## Sphingomyelin changes in human MCF-7 breast cancer cells after 7 days of giredestrant

MCF-7 cells, a human estrogen receptor-positive breast cancer line, were cultured for 7 days with 0.6 nM giredestrant or with DMSO vehicle. Giredestrant binds the estrogen receptor and triggers its degradation. Sphingomyelins were measured by targeted direct-infusion mass spectrometry.

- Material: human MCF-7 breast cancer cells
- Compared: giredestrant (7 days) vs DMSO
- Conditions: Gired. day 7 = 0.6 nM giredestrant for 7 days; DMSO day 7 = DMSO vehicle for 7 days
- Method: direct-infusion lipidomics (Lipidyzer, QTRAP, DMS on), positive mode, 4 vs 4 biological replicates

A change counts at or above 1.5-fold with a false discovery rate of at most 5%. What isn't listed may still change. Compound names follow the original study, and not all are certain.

Of 12 compounds tested, 2 were higher and none lower in “Gired. day 7” than in “DMSO day 7”.

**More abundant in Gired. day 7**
{"metabolite": "SM 18:1;O2/26:0", "factor": "3×", "same_direction_in": "4/4"}
{"metabolite": "SM 18:1;O2/24:0", "factor": "1.9×", "same_direction_in": "4/4"}

The two sphingomyelins that rise both carry saturated very-long acyl chains (24:0 and 26:0), and the longer one shows the larger increase.